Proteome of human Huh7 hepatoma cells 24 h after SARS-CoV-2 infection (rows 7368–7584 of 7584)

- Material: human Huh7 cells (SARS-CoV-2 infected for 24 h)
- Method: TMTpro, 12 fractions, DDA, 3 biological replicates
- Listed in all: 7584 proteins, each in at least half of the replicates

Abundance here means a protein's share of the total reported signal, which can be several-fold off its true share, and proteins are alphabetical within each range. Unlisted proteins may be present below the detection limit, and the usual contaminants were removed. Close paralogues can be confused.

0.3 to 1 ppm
- ABHD5 – 1-acylglycerol-3-phosphate O-acyltransferase ABHD5 [Q8WTS1]
- APPBP2 – Amyloid protein-binding protein 2 [Q92624]
- ARHGEF17 – Rho guanine nucleotide exchange factor 17 [Q96PE2]
- B4GALT5 – Beta-1,4-galactosyltransferase 5 [O43286]
- BCL11A – BCL11 transcription factor A [Q9H165]
- CAMKV – CaM kinase-like vesicle-associated protein [Q8NCB2]
- CCDC77 – Coiled-coil domain-containing protein 77 [Q9BR77]
- CSGALNACT2 – Chondroitin sulfate N-acetylgalactosaminyltransferase 2 [Q8N6G5]
- CSNK1G2 – Casein kinase I isoform gamma-2 [P78368]
- DLX5 – Homeobox protein DLX-5 [P56178]
- EFR3B – Protein EFR3 homolog B [Q9Y2G0]
- ESPNL – Espin-like protein [Q6ZVH7]
- EVI5L – EVI5-like protein [Q96CN4]
- FAM221A – Protein FAM221A [A4D161]
- FAM234B – Protein FAM234B [A2RU67]
- FBXO42 – F-box only protein 42 [Q6P3S6]
- GPN2 – GPN-loop GTPase 2 [Q9H9Y4]
- H3-4 – Histone H3.1t [Q16695]
- KLF12 – Krueppel-like factor 12 [Q9Y4X4]
- LIMCH1 – LIM and calponin homology domains-containing protein 1 [Q9UPQ0]
- MAN2C1 – Alpha-mannosidase 2C1 [Q9NTJ4]
- MID2 – Probable E3 ubiquitin-protein ligase MID2 [Q9UJV3]
- MPLKIP – M-phase-specific PLK1-interacting protein [Q8TAP9]
- NBEAL2 – Neurobeachin-like protein 2 [Q6ZNJ1]
- PLA2G7 – Platelet-activating factor acetylhydrolase [Q13093]
- POP5 – Ribonuclease P/MRP protein subunit POP5 [Q969H6]
- PRKCH – Protein kinase C eta type [P24723]
- RAB15 – Ras-related protein Rab-15 [P59190]
- RAB27B – Ras-related protein Rab-27B [O00194]
- RASA3 – Ras GTPase-activating protein 3 [Q14644]
- RERE – Arginine-glutamic acid dipeptide repeats protein [Q9P2R6]
- RNFT1 – E3 ubiquitin-protein ligase RNFT1 [Q5M7Z0]
- RPS6KA4 – Ribosomal protein S6 kinase alpha-4 [O75676]
- RRAGD – Ras-related GTP-binding protein D [Q9NQL2]
- SCLT1 – Sodium channel and clathrin linker 1 [Q96NL6]
- SMARCA2 – SWI/SNF-related matrix-associated actin-dependent regulator of chromatin subfamily A member 2 [P51531]
- SNAP47 – Synaptosomal-associated protein 47 [Q5SQN1]
- STAT6 – Signal transducer and activator of transcription 6 [P42226]
- TENM2 – Teneurin-2 [Q9NT68]
- TIAM1 – Rho guanine nucleotide exchange factor TIAM1 [Q13009]
- TMOD2 – Tropomodulin-2 [Q9NZR1]
- USP32 – Ubiquitin carboxyl-terminal hydrolase 32 [Q8NFA0]
- UVSSA – UV-stimulated scaffold protein A [Q2YD98]
- YJU2B – Probable splicing factor YJU2B [P13994]
- ZNF141 – Zinc finger protein 141 [Q15928]
- ZNF324B – Zinc finger protein 324B [Q6AW86]

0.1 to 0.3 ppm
- ABCB4 – Phosphatidylcholine translocator ABCB4 [P21439]
- ABTB2 – Ankyrin repeat and BTB/POZ domain-containing protein 2 [Q8N961]
- ACTL6B – Actin-like protein 6B [O94805]
- ADGRV1 – Adhesion G-protein coupled receptor V1 [Q8WXG9]
- AFF3 – AF4/FMR2 family member 3 [P51826]
- AGAP1 – Arf-GAP with GTPase, ANK repeat and PH domain-containing protein 1 [Q9UPQ3]
- ANXA9 – Annexin A9 [O76027]
- AP5M1 – AP-5 complex subunit mu-1 [Q9H0R1]
- ARID4A – AT-rich interactive domain-containing protein 4A [P29374]
- ASH1L – Histone-lysine N-methyltransferase ASH1L [Q9NR48]
- ATXN7 – Ataxin-7 [O15265]
- BAHCC1 – BAH and coiled-coil domain-containing protein 1 [Q9P281]
- BICD1 – Protein bicaudal D homolog 1 [Q96G01]
- BLOC1S5 – Biogenesis of lysosome-related organelles complex 1 subunit 5 [Q8TDH9]
- BOD1 – Biorientation of chromosomes in cell division protein 1 [Q96IK1]
- BTRC – F-box/WD repeat-containing protein 1A [Q9Y297]
- CASP10 – Caspase-10 [Q92851]
- CBLB – E3 ubiquitin-protein ligase CBL-B [Q13191]
- CCDC174 – Coiled-coil domain-containing protein 174 [Q6PII3]
- CDH9 – Cadherin-9 [Q9ULB4]
- CDK19 – Cyclin-dependent kinase 19 [Q9BWU1]
- CDS1 – Phosphatidate cytidylyltransferase 1 [Q92903]
- CEP162 – Centrosomal protein of 162 kDa [Q5TB80]
- CFB – Complement factor B [P00751]
- CILK1 – Serine/threonine-protein kinase ICK [Q9UPZ9]
- CLMN – Calmin [Q96JQ2]
- CNOT6 – CCR4-NOT transcription complex subunit 6 [Q9ULM6]
- CNOT6L – CCR4-NOT transcription complex subunit 6-like [Q96LI5]
- COBL – Protein cordon-bleu [O75128]
- CPEB1 – Cytoplasmic polyadenylation element-binding protein 1 [Q9BZB8]
- CPTP – Ceramide-1-phosphate transfer protein [Q5TA50]
- CTNNA3 – Catenin alpha-3 [Q9UI47]
- CYRIA – CYFIP-related Rac1 interactor A [Q9H0Q0]
- DPF1 – Zinc finger protein neuro-d4 [Q92782]
- DPH6 – Diphthine--ammonia ligase [Q7L8W6]
- DPYD – Dihydropyrimidine dehydrogenase [NADP(+)] [Q12882]
- DTX2 – Probable E3 ubiquitin-protein ligase DTX2 [Q86UW9]
- DUSP6 – Dual specificity protein phosphatase 6 [Q16828]
- EFNB2 – Ephrin-B2 [P52799]
- ERRFI1 – ERBB receptor feedback inhibitor 1 [Q9UJM3]
- FAM135A – Protein FAM135A [Q9P2D6]
- FANCG – Fanconi anemia group G protein [O15287]
- FBXW5 – F-box/WD repeat-containing protein 5 [Q969U6]
- FUOM – Fucose mutarotase [A2VDF0]
- GABARAPL1 – Gamma-aminobutyric acid receptor-associated protein-like 1 [Q9H0R8]
- GLB1L2 – Beta-galactosidase-1-like protein 2 [Q8IW92]
- HELB – DNA helicase B [Q8NG08]
- HLA-E – HLA class I histocompatibility antigen, alpha chain E [P13747]
- HNF1B – Hepatocyte nuclear factor 1-beta [P35680]
- HOXC9 – Homeobox protein Hox-C9 [P31274]
- HPCAL4 – Hippocalcin-like protein 4 [Q9UM19]
- HPDL – 4-hydroxyphenylpyruvate dioxygenase-like protein [Q96IR7]
- HRAS – GTPase HRas [P01112]
- HYI – Putative hydroxypyruvate isomerase [Q5T013]
- IFT52 – Intraflagellar transport protein 52 homolog [Q9Y366]
- ITFG2 – KICSTOR complex protein ITFG2 [Q969R8]
- KCTD2 – BTB/POZ domain-containing protein KCTD2 [Q14681]
- KLC3 – Kinesin light chain 3 [Q6P597]
- KLF3 – Krueppel-like factor 3 [P57682]
- KLHL13 – Kelch-like protein 13 [Q9P2N7]
- KLHL5 – Kelch-like protein 5 [Q96PQ7]
- LARP1B – La-related protein 1B [Q659C4]
- LCMT1 – Leucine carboxyl methyltransferase 1 [Q9UIC8]
- LEF1 – Lymphoid enhancer-binding factor 1 [Q9UJU2]
- LMF1 – Lipase maturation factor 1 [Q96S06]
- LRRC49 – Leucine-rich repeat-containing protein 49 [Q8IUZ0]
- MAP3K10 – Mitogen-activated protein kinase kinase kinase 10 [Q02779]
- MINDY2 – Ubiquitin carboxyl-terminal hydrolase MINDY-2 [Q8NBR6]
- MNX1 – Motor neuron and pancreas homeobox protein 1 [P50219]
- MYO10 – Unconventional myosin-X [Q9HD67]
- MZT2B – Mitotic-spindle organizing protein 2B [Q6NZ67]
- NACC2 – Nucleus accumbens-associated protein 2 [Q96BF6]
- NBEA – Neurobeachin [Q8NFP9]
- NCBP2AS2 – Protein NCBP2AS2 [Q69YL0]
- NDFIP2 – NEDD4 family-interacting protein 2 [Q9NV92]
- NPEPL1 – Probable aminopeptidase NPEPL1 [Q8NDH3]
- NPRL3 – GATOR1 complex protein NPRL3 [Q12980]
- NXT2 – NTF2-related export protein 2 [Q9NPJ8]
- ONECUT2 – One cut domain family member 2 [O95948]
- OSCP1 – Protein OSCP1 [Q8WVF1]
- OTUD3 – OTU domain-containing protein 3 [Q5T2D3]
- PABPC3 – Polyadenylate-binding protein 3 [Q9H361]
- PCDHB8 – Protocadherin beta-8 [Q9UN66]
- PIAS2 – E3 SUMO-protein ligase PIAS2 [O75928]
- PIP5K1C – Phosphatidylinositol 4-phosphate 5-kinase type-1 gamma [O60331]
- PLEKHH3 – Pleckstrin homology domain-containing family H member 3 [Q7Z736]
- PNMA8A – Paraneoplastic antigen-like protein 8A [Q86V59]
- POTEF – POTE ankyrin domain family member F [A5A3E0]
- PPP1R12B – Protein phosphatase 1 regulatory subunit 12B [O60237]
- PPP3R1 – Calcineurin subunit B type 1 [P63098]
- PRMT6 – Protein arginine N-methyltransferase 6 [Q96LA8]
- PROSER3 – Proline and serine-rich protein 3 [Q2NL68]
- PRR3 – Proline-rich protein 3 [P79522]
- PSTPIP2 – Proline-serine-threonine phosphatase-interacting protein 2 [Q9H939]
- PTPRD – Receptor-type tyrosine-protein phosphatase delta [P23468]
- RADIL – Ras-associating and dilute domain-containing protein [Q96JH8]
- RGPD1 – RANBP2-like and GRIP domain-containing protein 1 [P0DJD0]
- RIGI – Antiviral innate immune response receptor RIG-I [O95786]
- RLIM – E3 ubiquitin-protein ligase RLIM [Q9NVW2]
- SAC3D1 – SAC3 domain-containing protein 1 [A6NKF1]
- SCGB2A1 – Mammaglobin-B [O75556]
- SHQ1 – Protein SHQ1 homolog [Q6PI26]
- SIRT7 – NAD-dependent protein deacetylase sirtuin-7 [Q9NRC8]
- SLC30A6 – Zinc transporter 6 [Q6NXT4]
- SLC38A6 – Solute carrier family 38 member 6 [Q8IZM9]
- SLC4A10 – Sodium-driven chloride bicarbonate exchanger [Q6U841]
- SMAD1 – Mothers against decapentaplegic homolog 1 [Q15797]
- SNTA1 – Alpha-1-syntrophin [Q13424]
- SOX4 – Transcription factor SOX-4 [Q06945]
- SPICE1 – Spindle and centriole-associated protein 1 [Q8N0Z3]
- SRGAP1 – SLIT-ROBO Rho GTPase-activating protein 1 [Q7Z6B7]
- SSH2 – Protein phosphatase Slingshot homolog 2 [Q76I76]
- STOML1 – Stomatin-like protein 1 [Q9UBI4]
- SYDE1 – Rho GTPase-activating protein SYDE1 [Q6ZW31]
- TCEAL3 – Transcription elongation factor A protein-like 3 [Q969E4]
- TECPR1 – Tectonin beta-propeller repeat-containing protein 1 [Q7Z6L1]
- TIGD2 – Tigger transposable element-derived protein 2 [Q4W5G0]
- TMCO6 – Transmembrane and coiled-coil domain-containing protein 6 [Q96DC7]
- TMEM102 – Transmembrane protein 102 [Q8N9M5]
- UBE2E3 – Ubiquitin-conjugating enzyme E2 E3 [Q969T4]
- UBL3 – Ubiquitin-like protein 3 [O95164]
- USP46 – Ubiquitin carboxyl-terminal hydrolase 46 [P62068]
- WIPF3 – WAS/WASL-interacting protein family member 3 [A6NGB9]
- ZFX – Zinc finger X-chromosomal protein [P17010]
- ZIC5 – Zinc finger protein ZIC 5 [Q96T25]
- ZKSCAN7 – Zinc finger protein with KRAB and SCAN domains 7 [Q9P0L1]
- ZNF184 – Zinc finger protein 184 [Q99676]
- ZNF219 – Zinc finger protein 219 [Q9P2Y4]
- ZNF334 – Zinc finger protein 334 [Q9HCZ1]
- ZNF431 – Zinc finger protein 431 [Q8TF32]
- ZNF544 – Zinc finger protein 544 [Q6NX49]
- ZNF618 – Zinc finger protein 618 [Q5T7W0]
- ZNF696 – Zinc finger protein 696 [Q9H7X3]
- ZNF761 – Zinc finger protein 761 [Q86XN6]
- ZNF813 – Zinc finger protein 813 [Q6ZN06]

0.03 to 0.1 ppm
- ACAP3 – Arf-GAP with coiled-coil, ANK repeat and PH domain-containing protein 3 [Q96P50]
- AGO3 – Protein argonaute-3 [Q9H9G7]
- AP1S2 – AP-1 complex subunit sigma-2 [P56377]
- ARL6 – ADP-ribosylation factor-like protein 6 [Q9H0F7]
- BRWD3 – Bromodomain and WD repeat-containing protein 3 [Q6RI45]
- CAMK2B – Calcium/calmodulin-dependent protein kinase type II subunit beta [Q13554]
- CAMKK1 – Calcium/calmodulin-dependent protein kinase kinase 1 [Q8N5S9]
- CDK14 – Cyclin-dependent kinase 14 [O94921]
- CYTH2 – Cytohesin-2 [Q99418]
- ESRP1 – Epithelial splicing regulatory protein 1 [Q6NXG1]
- GARRE1 – Granule associated Rac and RHOG effector protein 1 [O15063]
- GPRC5A – Retinoic acid-induced protein 3 [Q8NFJ5]
- H1-6 – Histone H1t [P22492]
- ITPKB – Inositol-trisphosphate 3-kinase B [P27987]
- KLHL9 – Kelch-like protein 9 [Q9P2J3]
- KMT5C – Histone-lysine N-methyltransferase KMT5C [Q86Y97]
- MIEF2 – Mitochondrial dynamics protein MID49 [Q96C03]
- MYADM – Myeloid-associated differentiation marker [Q96S97]
- PARP4 – Protein mono-ADP-ribosyltransferase PARP4 [Q9UKK3]
- PCDHB13 – Protocadherin beta-13 [Q9Y5F0]
- PIGL – N-acetylglucosaminyl-phosphatidylinositol de-N-acetylase [Q9Y2B2]
- PNPLA7 – Patatin-like phospholipase domain-containing protein 7 [Q6ZV29]
- POTEKP – Putative beta-actin-like protein 3 [Q9BYX7]
- SIX5 – Homeobox protein SIX5 [Q8N196]
- SLC4A8 – Electroneutral sodium bicarbonate exchanger 1 [Q2Y0W8]
- STRIP2 – Striatin-interacting protein 2 [Q9ULQ0]
- SYK – Tyrosine-protein kinase SYK [P43405]
- TMEM260 – Protein O-mannosyl-transferase TMEM260 [Q9NX78]
- TUBG2 – Tubulin gamma-2 chain [Q9NRH3]
- ZNF532 – Zinc finger protein 532 [Q9HCE3]

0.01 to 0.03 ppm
- ARMC5 – Armadillo repeat-containing protein 5 [Q96C12]
- GSPT2 – Eukaryotic peptide chain release factor GTP-binding subunit ERF3B [Q8IYD1]
- MAPT – Microtubule-associated protein tau [P10636]
- MYO9A – Unconventional myosin-IXa [B2RTY4]
- MZT2A – Mitotic-spindle organizing protein 2A [Q6P582]
- ZNF234 – Zinc finger protein 234 [Q14588]